Alkaline phosphatase, tissue-nonspecific isozyme (ALPL), Homo sapiens [P05186]

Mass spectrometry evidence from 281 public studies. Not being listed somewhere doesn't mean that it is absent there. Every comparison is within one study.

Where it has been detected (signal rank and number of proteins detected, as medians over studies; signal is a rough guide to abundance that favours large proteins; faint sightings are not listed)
- hESC-derived organoids — no. 190 of 7200 (1 study)
- meningioma — no. 170 of 2100 (1 study)
- SaOS-2 cells — no. 310 of 5400 (2 studies, 1 to 620)
- embryoid bodies — no. 620 of 7200 (1 study)
- bronchoalveolar lavage fluid — no. 360 of 1800 (5 studies, 180 to 1000)
- stem cell-derived cerebral organoids — no. 650 of 5600 (1 study)
- 2102Ep cells — no. 490 of 3200 (1 study)
- bronchoalveolar lavage fluid (Homo sapiens with Severe acute respiratory syndrome coronavirus 2) — no. 230 of 720 (1 study)
- granulosa cells — no. 570 of 4000 (4 studies, 320 to 3100)
- neural progenitor cells — no. 820 of 7500 (2 studies, 740 to 900)
- pluripotent stem cells — no. 730 of 5600 (1 study)
- bile — no. 450 of 2000 (2 studies, 340 to 550)
- naive pluripotent stem cells — no. 680 of 4300 (1 study)
- myotubes — no. 530 of 2500 (3 studies, 260 to 800)
- trophectoderm-like cells — no. 1000 of 8600 (1 study)
- induced pluripotent stem cells — no. 940 of 7000 (20 studies, middle half 730 to 1200)
- bone marrow-derived mesenchymal stromal cells — no. 300 of 650 (1 study)
- embryonic stem cells — no. 1000 of 7100 (6 studies, 440 to 1700)
- astrocytes (Homo sapiens with Human immunodeficiency virus 1 with Severe acute respiratory syndrome coronavirus 2) — no. 960 of 5600 (1 study)
- synovial fibroblasts — no. 840 of 4100 (2 studies, 77 to 1600)
- breast — no. 1100 of 7300 (1 study)
- low-density neutrophils — no. 770 of 3200 (1 study)
- astrocytes (Homo sapiens with Severe acute respiratory syndrome coronavirus 2) — no. 1000 of 5600 (1 study)
- tear fluid — no. 710 of 2700 (6 studies, 610 to 1500)
- uterine fluid — no. 680 of 2400 (1 study)
- skull — no. 910 of 4200 (2 studies, 790 to 1000)
- ChiPS4 cells — no. 880 of 3900 (1 study)
- iPSC-derived cardiomyocytes — no. 1100 of 6100 (4 studies, 960 to 4000)
- Huh7 cells (Homo sapiens with Severe acute respiratory syndrome coronavirus 2) — no. 960 of 4200 (1 study)
- adipocytes — no. 840 of 3000 (1 study)
- pelvis bone marrow — no. 1100 of 5500 (1 study)
- COR-L24 cells — no. 1400 of 8500 (1 study)
- tear fluid and conjunctival cells — no. 520 of 1100 (1 study)
- endometrium — no. 1000 of 4000 (1 study)
- thoracic aorta — no. 1300 of 6800 (1 study)
- astrocytes — no. 1200 of 5600 (1 study)
- sputum — no. 710 of 1800 (2 studies, 560 to 860)
- OVSAHO cells — no. 1200 of 5000 (1 study)
- vertebral bone marrow — no. 470 of 760 (1 study)
- vertebra — no. 1300 of 5700 (1 study)
- myoblasts — no. 920 of 2700 (2 studies, 540 to 1300)
- feces (microbial community with Homo sapiens) — no. 700 of 1600 (1 study)
- skull bone marrow — no. 1200 of 4300 (1 study)
- iPSC-derived cardiomyocyte differentiation culture — no. 1200 of 4400 (1 study)
- pelvis — no. 1400 of 5400 (1 study)
- iPS cells — no. 1100 of 3400 (5 studies, 960 to 3400)
- craniopharyngioma — no. 1200 of 3600 (1 study)
- H9 embryonic stem cells — no. 1400 of 4600 (1 study)
- kidney tubules — no. 1400 of 5000 (1 study)
- urine — no. 940 of 2000 (3 studies, 280 to 1500)
- KURAMOCHI cells — no. 1500 of 5100 (1 study)
- neural stem cell spheroids — no. 1100 of 2600 (1 study)
- HAP1 cells — no. 1800 of 7100 (10 studies, middle half 1600 to 2200)
- myoblasts (Homo sapiens with Zika virus) — no. 1200 of 3300 (1 study)
- cardiac fibroblasts — no. 1400 of 3900 (1 study)
- iPSC-derived midbrain progenitor cells — no. 1800 of 6700 (1 study)
- bone marrow mesenchymal stromal cells — no. 1600 of 4800 (2 studies, 990 to 2100)
- mesenchymal stem cells — no. 1800 of 6300 (3 studies, 980 to 1800)
- blood neutrophils — no. 1400 of 3500 (10 studies, middle half 970 to 1700)
- kidney organoids — no. 1500 of 4200 (1 study)
- lung — no. 2200 of 8800 (3 studies, 2000 to 3100)
- brown adipocytes — no. 1300 of 3100 (1 study)
- meninges — no. 1200 of 2800 (2 studies, 1000 to 1500)
- coronary artery smooth muscle cells — no. 1400 of 3600 (2 studies, 1100 to 1800)
- neutrophils — no. 1300 of 2900 (5 studies, 480 to 3100)
- skeletal muscle myotubes — no. 1400 of 3400 (2 studies, 1100 to 1800)
- olfactory mucosa — no. 1400 of 3300 (1 study)
- iPSC-derived cardiac cells — no. 2100 of 6800 (1 study)
- neural stem cells — no. 2300 of 8400 (2 studies, 730 to 4000)
- osteoblasts — no. 2200 of 7100 (1 study)
- cerebral organoids — no. 1900 of 5100 (4 studies, 1600 to 2100)
- adrenal gland — no. 2100 of 6300 (3 studies, 1600 to 4800)
- stem cell-derived islets — no. 1900 of 4700 (1 study)
- thrombus — no. 1300 of 2300 (1 study)
- alveolar type 2 epithelial cells — no. 1500 of 2600 (1 study)
- subcutaneous adipose tissue — no. 2000 of 4800 (2 studies, 1600 to 2500)
- foreskin fibroblasts — no. 2800 of 9000 (1 study)
- olfactory bulb — no. 1700 of 3300 (1 study)
- epithelium overlying fibroblastic foci — no. 1500 of 2500 (1 study)
- adipose-derived stem cells — no. 1700 of 3100 (1 study)
- sonicate fluid — no. 1600 of 2700 (1 study)
- bone marrow mesenchymal stem cells — no. 2300 of 5500 (2 studies, 2100 to 2600)
- blastocyst — no. 2400 of 5800 (1 study)
- BeWo b30 cells — no. 2000 of 4000 (1 study)
- sperm — no. 2600 of 6800 (2 studies, 1700 to 3600)
- iPSC-derived podocytes — no. 1800 of 3400 (1 study)
- vertebra bone marrow — no. 2400 of 5400 (1 study)
- iPSC-derived myoblasts — no. 2400 of 5700 (1 study)
- hepatic stellate cells — no. 2600 of 6400 (1 study)
- aortic valve — no. 2000 of 3800 (1 study)
- metastatic pancreatic ductal adenocarcinoma tumor — no. 2700 of 7000 (1 study)
- imBMEP-A cells — no. 1900 of 3500 (1 study)
- brainstem organoids — no. 1800 of 3000 (1 study)
- ovarian tumor — no. 2900 of 7300 (3 studies, 2600 to 3800)
- Hs 578T cells — no. 2600 of 5800 (1 study)
- liver — no. 2400 of 4900 (13 studies, middle half 2200 to 2800)
- brain — no. 2700 of 6300 (1 study)
- dermal fibroblasts — no. 2500 of 5300 (2 studies, 2000 to 3000)
- dental pulp stem cells — no. 2300 of 4400 (1 study)
- HFFF2 cells — no. 2900 of 6700 (1 study)
- synovial membrane — no. 3000 of 7000 (1 study)
- cultured adipocytes — no. 2800 of 6000 (1 study)
- NIH:OVCAR-3 cells — no. 2600 of 4900 (1 study)
- prefrontal cortex — no. 3400 of 8500 (1 study)
- mitral valve — no. 2000 of 3000 (1 study)
- iPSC-derived neurons — no. 3100 of 6800 (4 studies, 830 to 4300)
- myocardium — no. 3000 of 6000 (1 study)
- kidney — no. 2900 of 5400 (2 studies, 2300 to 3400)
- LPS141 cells — no. 3500 of 8200 (1 study)
- Ewing sarcoma cells — no. 3300 of 7300 (1 study)
- pancreatic stroma — no. 2900 of 5300 (1 study)
- exocrine pancreas — no. 3100 of 5800 (2 studies, 2900 to 3200)
- kidney tubulointerstitium — no. 3400 of 6800 (1 study)
- cerebral cortex — no. 3000 of 5500 (2 studies, 2800 to 3300)
- kidney cortex — no. 3200 of 6200 (1 study)
- HFFF-TERT fibroblasts (Homo sapiens with Human betaherpesvirus 5) — no. 3600 of 7800 (1 study)
- keratinocytes — no. 2600 of 3800 (1 study)
- melanoma — no. 3600 of 7300 (1 study)
- iPSC-derived neuronal cells — no. 3700 of 7600 (1 study)
- Caco-2 cells (Homo sapiens with Severe acute respiratory syndrome coronavirus 2) — no. 3100 of 5200 (1 study)
- A673 cells — no. 3400 of 6300 (1 study)
- nasal mucosa — no. 2800 of 4000 (1 study)
- tumor — no. 3500 of 6200 (1 study)
- bile duct — no. 3000 of 4600 (1 study)
- germinal vesicle oocytes — no. 3500 of 6000 (1 study)
- soleus muscle — no. 3400 of 5800 (1 study)
- osteosarcoma cells — no. 3800 of 7100 (1 study)
- oral squamous cell carcinoma — no. 3100 of 4600 (1 study)
- pancreatic islets — no. 3900 of 6900 (1 study)
- hepatocytes — no. 3400 of 5100 (3 studies, 1800 to 3600)
- pancreatic tumor — no. 4400 of 8200 (2 studies, 4200 to 4500)
- liver spheroids — no. 3800 of 5900 (1 study)
- medulloblastoma — no. 4600 of 8200 (1 study)
- medulloblastoma tumor — no. 4600 of 8300 (1 study)
- temporal cortex — no. 3700 of 5300 (1 study)
- colorectal tumor — no. 5100 of 10000 (1 study)
- white matter — no. 4300 of 6900 (1 study)
- HFFF2 cells (Homo sapiens with Human betaherpesvirus 5) — no. 4400 of 6800 (1 study)
- midbrain organoids — no. 4300 of 6300 (1 study)
- liver metastasis — no. 4700 of 7000 (1 study)
- BT-549 cells — no. 4800 of 7500 (1 study)
- head and neck squamous cell carcinoma tumor — no. 5400 of 9200 (1 study)
- OV81.2 cells — no. 4900 of 7200 (1 study)
- kidney tubular epithelial cells — no. 5600 of 9200 (1 study)
- lentoid bodies — no. 5800 of 8700 (1 study)

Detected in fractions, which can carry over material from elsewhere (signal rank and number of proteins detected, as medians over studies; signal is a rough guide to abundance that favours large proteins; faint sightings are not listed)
- hippocampus, RIPA buffer extract — no. 13 of 4200 (1 study)
- hippocampus, lysis buffer extract — no. 57 of 4300 (1 study)
- aortic valve, extracellular vesicles — no. 89 of 900 (1 study)
- cerebral cortex, microvessels — no. 260 of 6100 (1 study)
- myoblasts, membranes — no. 220 of 3000 (1 study)
- MRC-5 cells, membranes — no. 240 of 2800 (1 study)
- cerebrospinal fluid, extracellular vesicles — no. 120 of 470 (1 study)
- vascular smooth muscle cells, extracellular vesicles — no. 420 of 3900 (1 study)
- ascites, extracellular vesicles — no. 420 of 2900 (1 study)
- bronchoalveolar lavage fluid, depleted of abundant proteins — no. 330 of 1700 (1 study)
- Man-13 embryonic stem cells, culture medium — no. 460 of 2300 (1 study)
- blood plasma, depleted of abundant proteins — no. 370 of 1400 (3 studies, 300 to 630)
- retina, RIPA buffer extract — no. 680 of 4600 (1 study)
- Ewing sarcoma xenograft tumors, plasma membrane (Homo sapiens with Mus musculus) — no. 460 of 1800 (1 study)
- NCCIT cells, membranes — no. 620 of 3400 (1 study)
- rhabdomyosarcoma cells, membranes — no. 620 of 3300 (1 study)
- white matter, extracellular vesicles — no. 640 of 3500 (1 study)
- lung, extracellular vesicles — no. 530 of 1800 (1 study)
- amniotic fluid, extracellular vesicles — no. 840 of 4100 (2 studies, 630 to 1100)
- plasma cells, cell surface — no. 890 of 3500 (1 study)
- retina, lysis buffer extract — no. 1100 of 4400 (1 study)
- HEK293T cells, extracellular vesicles — no. 1200 of 4200 (1 study)
- angular gyrus, sarkosyl-insoluble fraction — no. 2100 of 7500 (1 study)

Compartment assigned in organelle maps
- plasma membrane — fibroblasts, liver, SGBS adipocytes, SGBS preadipocytes, iNeurons

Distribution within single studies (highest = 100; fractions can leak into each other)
- bone cancer cell lines 100, endometrium cancer cell lines 16, kidney cancer cell lines 9, ovary cancer cell lines 8, down to stomach cancer cell lines 4
- HCC70 cells 100, HCC1937 cells 23, SK-BR-3 cells 14, HCC1187 cells 14, down to LCC2 cells 12
- HCC1143 cells 100, CAL-51 cells 80, HCC38 cells 16, HCC1419 cells 16, down to T47D cells 11
- HCC1599 cells 100, HCC1937 cells 17, MDA-MB-468 cells 16, MDA-MB-453 cells 15, down to HCC2157 cells 13
- embryoid bodies 100, induced pluripotent stem cells 91, foreskin fibroblasts 10
- induced pluripotent stem cells 100, HT-29 cells 8, RKO cells 4
- embryonic stem cells 100, embryoid bodies 87, foreskin fibroblasts 42
- embryonic stem cells 100, embryoid bodies 42, foreskin fibroblasts 24
- COR-L24 cells 100
- 2102Ep cells 100, embryonic stem cells 31
- induced pluripotent stem cells 100, iPSC-derived endothelial cells 4
- GIN28 cells 100, astrocytes 25
- GIN28 cells membranes 100, astrocytes membranes 16, GIN8 cells membranes 2
- OVSAHO cells 100, KURAMOCHI cells 78, NIH:OVCAR-3 cells 35

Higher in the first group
- nsp15 K290A EndoU mutant vs wild-type SARS-CoV-2 (72 h), in human stem cell-derived lung alveolar type II epithelial cells: 2.2-fold (n=3)
- term vs second trimester gestation, in extracellular vesicles isolated from human amniotic fluid: 6.8-fold (n=6)
- osteogenic induction for 14 days vs growth medium (day 0), mock control cells, in human ASC/TERT1 adipose-derived mesenchymal stem cells carrying an empty vector: 25-fold (n=3)
- osteogenic induction for 14 days vs growth medium (day 0), control shRNA cells, in human ASC/TERT1 adipose-derived mesenchymal stem cells carrying a control shRNA vector: 22-fold (n=3)
- HIV-1 and SARS-CoV-2 co-infection vs mock, in primary human brain astrocytes cultured from healthy cortical tissue: 1.4-fold (n=3)
- EBV infection (2 days) vs uninfected, in primary B cells isolated from human peripheral blood and cultured: 2.7-fold (n=3)
- leukocyte adhesion deficiency vs healthy, in purified blood neutrophil granulocytes from humans: 7.2-fold (n=3)
- 7 days storage vs immediate processing, citrate tube, in large extracellular vesicles isolated from blood plasma of healthy adults: quantified only in Citrate 7 d (n=3)
- adipogenic differentiation (14 days) vs undifferentiated, in human bone marrow-derived mesenchymal stromal cells expanded in culture: 7.1-fold (n=5)
- STBD1 siRNA knockdown vs control siRNA, in human clear cell renal cell carcinoma (ccRCC) cell line cells: 2.4-fold (n=3)
- invasive carcinoma vs FOXJ1-negative epithelium, in laser-microdissected epithelial cells from human fallopian tube lesions and high-grade serous carcinoma: 2-fold (n=6)
- 5 µM FRB44 vs untreated, in patient-derived GNS166 glioma stem cells cultured as adherent neural stem cell cultures: quantified only in FRB44 (n=4)
- 5 µM FRB56 vs untreated, in patient-derived GNS166 glioma stem cells cultured as adherent neural stem cell cultures: quantified only in FRB56 (n=4)
- USP18 knockout vs wild type, both treated with IFN, in human HAP1 cells: quantified only in KO + IFN (n=3)
- 14 days on 3D PDMS scaffolds vs day 0, in CD34-positive hematopoietic stem cells from mobilized peripheral blood of healthy donors, expanded in vitro: 3-fold (n=4)
- narciclasine (24 h) vs DMSO, in human HMC3 microglial cells: 4.6-fold (n=3)
- Torin2 (24 h) vs DMSO, in human HMC3 microglial cells: 3.9-fold (n=3)
- CD44 siRNA knockdown vs control, in human Hs578T breast cancer cells: 1.5-fold (n=3)
- iPSC 201B7 vs parental dermal fibroblasts, in human induced pluripotent stem cells 201B7 vs human dermal fibroblasts HDF1388 in culture: 31-fold (n=3)
- day 4 of differentiation vs day 0 iPSCs, in human Ff-I01 iPSCs differentiated into hepatocyte-like cells in 2D culture: 1.7-fold (n=2)
- severe alcohol-related hepatitis vs healthy liver, in RIPA-soluble protein fraction of human liver tissue: 2.1-fold (n=11)
- 10 µM TBBPA vs DMSO (8 days), in in vitro differentiated human SGBS adipocytes: 1.6-fold (n=4)
- primary ciliary dyskinesia vs cystic fibrosis before therapy, in sputum of adults and adolescents: 1.7-fold (n=29)
- laminar shear stress vs static, in human umbilical vein endothelial cells (HUVEC) cultured under flow or static conditions: 2.9-fold (n=4)

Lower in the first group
- EBV infection (7 days) vs uninfected, in primary B cells isolated from human peripheral blood and cultured: 1.9-fold (n=3)
- EBV infection (14 days) vs uninfected, in primary B cells isolated from human peripheral blood and cultured: 6.9-fold (n=3)
- EBV infection (28 days) vs uninfected, in primary B cells isolated from human peripheral blood and cultured: 4.2-fold (n=3)
- 3 months after liposomal amphotericin B treatment vs active disease before treatment, in plasma-derived extracellular vesicles from patients with visceral leishmaniasis: 2.4-fold (n=3, technical repeats)
- 4 months after COVID-19 vs acute phase, in serum from human adults depleted of abundant proteins: 2-fold (n=16)
- triple-negative breast tumor vs matched adjacent non-tumor tissue, in surgically resected breast tissue from patients with triple-negative breast cancer: 5.2-fold (n=9)
- day 25 vs day 0 of differentiation, in human cerebral organoids derived from stem cells: 1.9-fold (n=4)
- day 43 vs day 0 of differentiation, in human cerebral organoids derived from stem cells: 2.9-fold (n=4)
- day 70 vs day 0 of differentiation, in human cerebral organoids derived from stem cells: 2.9-fold (n=4)
- day 120 vs day 0 of differentiation, in human cerebral organoids derived from stem cells: 2.9-fold (n=4)
- doxycycline-induced EWSR1-FLI1 knockdown vs untreated, in human CHLA-10 Ewing sarcoma cells with doxycycline-inducible EWSR1-FLI1 shRNA: 2.2-fold (n=3)
- cortical organoids (IDMA medium) vs undifferentiated iPSCs, in 10-week cortical organoids differentiated from human induced pluripotent stem cells vs human induced pluripotent stem cells (UCLiOO017-A-1 line): quantified only in iPSC (n=3)
- conversion into adipocyte-like cells vs non-converted fibroblasts, in normal human dermal fibroblasts cultured in vitro: 3.9-fold (n=6)
- embryoid body differentiation vs undifferentiated stem cells, in embryoid bodies differentiated from human HS980 embryonic stem cells vs human HS980 embryonic stem cells: 2.4-fold (n=3)
- doxycycline-induced EWSR1-FLI1 knockdown vs untreated, in human EW-1 Ewing sarcoma cells with doxycycline-inducible EWSR1-FLI1 shRNA: 1.9-fold (n=3)
- doxycycline-induced EWSR1-FLI1 knockdown vs untreated, in human EW-24 Ewing sarcoma cells with doxycycline-inducible EWSR1-FLI1 shRNA: 1.6-fold (n=3)
- doxycycline-induced EWSR1-FLI1 knockdown vs untreated, in human EW-7 Ewing sarcoma cells with doxycycline-inducible EWSR1-FLI1 shRNA: 2.4-fold (n=3)
- chronic heat stress 39 °C for 1 day vs 37 °C, wild type, in human HEK293T cells: 3.2-fold (n=3)
- chronic heat stress 39 °C for 1 day vs 37 °C, Hsp90α knockout, in human HEK293T cells: 1.6-fold (n=3)
- chronic heat stress 39 °C for 4 days vs 37 °C, Hsp90α knockout, in human HEK293T cells: 1.5-fold (n=3)
- day 12 of hepatogenic differentiation vs day 0 undifferentiated, in human induced pluripotent stem cells undergoing hepatogenic differentiation: 4.7-fold (n=4)
- day 20 of HC3X differentiation vs day 0 undifferentiated, in human induced pluripotent stem cells undergoing hepatogenic differentiation: 3.6-fold (n=4)
- induced hepatocytes vs iPSCs, both control, in induced hepatocytes differentiated from human iPSCs in culture vs human induced pluripotent stem cells: 5.2-fold (n=5)
- Ngn2-induced neurons (18 days) vs hiPSCs, in human hiPSC-derived Ngn2-induced neurons vs human hiPSCs: 4.6-fold (n=2)
- day 2 vs day 0 of neuronal differentiation, in H9 human embryonic stem cells differentiating into induced neurons by NGN2 induction: 1.8-fold (n=2)
- day 4 vs day 0 of neuronal differentiation, in H9 human embryonic stem cells differentiating into induced neurons by NGN2 induction: 4.2-fold (n=2)
- day 6 vs day 0 of neuronal differentiation, in H9 human embryonic stem cells differentiating into induced neurons by NGN2 induction: 8.2-fold (n=2)
- day 8 vs day 0 of neuronal differentiation, in H9 human embryonic stem cells differentiating into induced neurons by NGN2 induction: 15-fold (n=2); this study has 2 more such comparisons
- 9 days of differentiation vs undifferentiated iPSCs, in human iPSC-derived NGN2-induced glial-free excitatory neurons (igNeurons) differentiated from iPSCs: 1.9-fold (n=3)
- day 40 neurons vs undifferentiated iPSCs, in human iPSC-derived NGN2-induced glial-free excitatory neurons (igNeurons) differentiated from iPSCs: 5.5-fold (n=3)
- day 7 of neuronal induction vs undifferentiated iPSCs, in human iPSC-derived cells carrying doxycycline-inducible NGN2, cultured feeder-free: 21-fold (n=3)
- day 14 of neuronal induction vs undifferentiated iPSCs, in human iPSC-derived cells carrying doxycycline-inducible NGN2, cultured feeder-free: 6.1-fold (n=3)
- day 60 vs day 5 of maturation, wild type, in human iPSC-derived cardiomyocytes: 12-fold (n=3)
- day 60 vs day 5 of maturation, cTnC D65A mutant, in human iPSC-derived cardiomyocytes: 19-fold (n=3)
- iPSC-derived endothelial cells (day 21) vs undifferentiated iPSCs, in human iPSC-derived endothelial cells vs human induced pluripotent stem cells: 24-fold (n=3)
- day 17 of differentiation vs day 0, in human induced pluripotent stem cells differentiated into keratinocytes in culture: 30-fold (n=5)
- passage 0 vs day 17 of differentiation, in human induced pluripotent stem cells differentiated into keratinocytes in culture: quantified only in Day 17 (n=5)
- day 3 of neuronal differentiation vs undifferentiated iPSCs, in human KOLF2.1J iPSCs differentiated into neurons in culture: 2.4-fold (n=5)
- day 7 of neuronal differentiation vs undifferentiated iPSCs, in human KOLF2.1J iPSCs differentiated into neurons in culture: 7.9-fold (n=5)
- day 10 of neuronal differentiation vs undifferentiated iPSCs, in human KOLF2.1J iPSCs differentiated into neurons in culture: 12-fold (n=5)
- day 14 of neuronal differentiation vs undifferentiated iPSCs, in human KOLF2.1J iPSCs differentiated into neurons in culture: 11-fold (n=5); this study has 2 more such comparisons
- day 1 vs day 0 of doxycycline-induced NGN3 differentiation, in human NGN3-inducible iPSC-derived neurons (NGN3m line) differentiated in culture: 1.6-fold (n=3)
- day 3 vs day 0 of doxycycline-induced NGN3 differentiation, in human NGN3-inducible iPSC-derived neurons (NGN3m line) differentiated in culture: 4.9-fold (n=3)
- day 5 vs day 0 of doxycycline-induced NGN3 differentiation, in human NGN3-inducible iPSC-derived neurons (NGN3m line) differentiated in culture: 5.2-fold (n=3)
- day 7 of differentiation vs day 0 iPSCs, in human Ff-I01 iPSCs differentiated into hepatocyte-like cells in 2D culture: 2.7-fold (n=3)
- day 9 of differentiation vs day 0 iPSCs, in human Ff-I01 iPSCs differentiated into hepatocyte-like cells in 2D culture: 3.6-fold (n=3)
- day 11 of differentiation vs day 0 iPSCs, in human Ff-I01 iPSCs differentiated into hepatocyte-like cells in 2D culture: 3.3-fold (n=3)
- day 13 of differentiation vs day 0 iPSCs, in human Ff-I01 iPSCs differentiated into hepatocyte-like cells in 2D culture: 2.3-fold (n=3); this study has 2 more such comparisons
- day 34 vs day 22 of differentiation, in kidney organoids differentiated from human induced pluripotent stem cells: 2.4-fold (n=3)
- differentiation day 2 (48 h) vs proliferating myoblasts (day -1), in immortalized human KM155C25 skeletal muscle satellite cells: 1.4-fold (n=3)
- differentiation day 3 (72 h) vs proliferating myoblasts (day -1), in immortalized human KM155C25 skeletal muscle satellite cells: 1.9-fold (n=3)
- differentiation day 4 (96 h) vs proliferating myoblasts (day -1), in immortalized human KM155C25 skeletal muscle satellite cells: 2.1-fold (n=3)
- hepatocellular carcinoma tumor vs adjacent non-tumor tissue, in liver tissue from patients with hepatocellular carcinoma: 3.5-fold (n=124)
- differentiation time point 10 vs time point 1, in human iPSC-derived patterned motor neurons: 2.8-fold (n=2)
- differentiation medium vs proliferation medium, in immortalized human skeletal muscle cells (7304.1 line) in differentiation medium vs immortalized human skeletal muscle cells (7304.1 line) in proliferation medium: 1.8-fold (n=3)
- IGF1 supplementation vs none, day 3 of differentiation, in primary human myotubes differentiated in culture from skeletal muscle myoblasts in serum-free medium: 2.3-fold (n=4)
- IGF1 supplementation vs none, day 5 of differentiation, in primary human myotubes differentiated in culture from skeletal muscle myoblasts in serum-free medium: 2.3-fold (n=4)
- IGF1 supplementation vs none, day 7 of differentiation, in primary human myotubes differentiated in culture from skeletal muscle myoblasts in serum-free medium: 2.4-fold (n=4)
- IGF1 supplementation vs none, day 8 of differentiation, in primary human myotubes differentiated in culture from skeletal muscle myoblasts in serum-free medium: 2.3-fold (n=4); this study has 4 more such comparisons
- neural progenitor cells vs pluripotent stem cells, in neural progenitor cells differentiated from human induced pluripotent stem cells vs human induced pluripotent stem cells: quantified only in iPSC (n=6)
- day 59 duct-like organoids vs day 13 pancreatic progenitors, in pancreatic cells differentiated in vitro from human embryonic stem cell line HUES8: 3.5-fold (n=3)
- doxycycline-induced EWSR1-FLI1 knockdown vs untreated, in human POE Ewing sarcoma cells with doxycycline-inducible EWSR1-FLI1 shRNA: 2.3-fold (n=3)
- 10 µM TBBPS vs DMSO (4 days), in in vitro differentiated human SGBS adipocytes: 2-fold (n=4)
- doxycycline-induced EWSR1-FLI1 knockdown vs untreated, in human SK-ES-1 Ewing sarcoma cells with doxycycline-inducible EWSR1-FLI1 shRNA: 2.8-fold (n=3)
- 8 days vs 0 min of differentiation, in human pluripotent stem cells differentiating into cerebral organoids: 1.5-fold (n=4)
- 2% DMSO vs N2B27 medium without DMSO, in human naive pluripotent stem cells differentiated in 2D culture toward trophectoderm: 5.9-fold
- etoposide-resistant WERI-ETOR vs parental WERI-RB1, in human WERI-RB1 retinoblastoma cells: 3.9-fold (n=5)

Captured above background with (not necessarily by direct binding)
- JUN IP in DMSO-treated cells vs JUN IP in JUN-knockout cells, in anti-JUN immunoprecipitates from nuclear extracts of human SAOS-2 cells: 3-fold (n=4)

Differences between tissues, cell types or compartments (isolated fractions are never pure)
- primary adipocytes vs stromal vascular fraction, in Homo sapiens: 3.5-fold lower (n=7)
- density fraction 4 (endo-lysosomal-enriched EVs) vs fraction 1 (plasma membrane-enriched EVs), in extracellular vesicles isolated by density gradient from postmortem brain tissue of individuals with Alzheimer's disease: 1.8-fold lower (n=8)
- density fraction 7 (mitochondria-enriched EVs) vs fraction 4 (endo-lysosomal-enriched EVs), in extracellular vesicles isolated by density gradient from postmortem brain tissue of individuals with Alzheimer's disease: 2.3-fold lower (n=8)
- density fraction 8 vs fraction 1, in extracellular vesicles isolated by density gradient from postmortem brain tissue of individuals with Alzheimer's disease: 3.8-fold lower (n=5)
- isolated cerebral vessels vs bulk cortical tissue, in cortical brain tissue of healthy adult humans: 85-fold higher (n=4)
- fibroblasts vs iPSCs, in Homo sapiens: 8.8-fold lower (n=3)
- foreskin fibroblasts vs H9 embryonic stem cells, in Homo sapiens: 2.3-fold lower (n=3)
- foreskin fibroblasts vs HS980 embryonic stem cells, in Homo sapiens: 4.1-fold lower (n=3)
- nuclear vs cytoplasmic fraction, mock-infected, in Homo sapiens foreskin fibroblasts: quantified only in Nucleus mock (n=3)
- HT-29 cells vs iPSCs, in Homo sapiens: 13-fold lower (n=3)
- HUVECs vs iPSCs, in Homo sapiens: quantified only in iPSC (n=3)
- hiPS cells vs HEK293 cells, both carrying inducible KRAB-dCas9, in Homo sapiens: 76-fold higher (n=3)
- KURAMOCHI vs NIHOVCAR3 cells, in Homo sapiens: 2.2-fold higher (n=6)
- low-density vs normal-density neutrophils, both from G-CSF-treated donors, in Homo sapiens: 7.7-fold lower (n=6)
- nucleus vs whole cell input, in human neural stem cells: 1.7-fold higher (n=4)
- nucleus vs cytosol, in human neural stem cells: 1.6-fold higher (n=4)
- RKO cells vs iPSCs, in Homo sapiens: 24-fold lower (n=3)
- skull vs pelvis, in Homo sapiens: 1.6-fold higher (n=15)

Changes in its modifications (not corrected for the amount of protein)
- S110 phosphorylation (P05186): 10% serum (10 min) vs untreated, in human cardiac myocytes (HCM) in culture: 2.3-fold lower (n=4)
- S110 phosphorylation (P05186): 10% serum (10 min) vs untreated, in human ML-1 cells: 1.8-fold lower (n=4)
- S110 phosphorylation (P05186): 2 µM rosiglitazone vs solvent control, in differentiated human SGBS adipocytes at day 12: 2.6-fold lower (n=4)
- S394 phosphorylation (P05186): 10% serum (10 min) vs untreated, in human cardiac myocytes (HCM) in culture: 2-fold lower (n=4)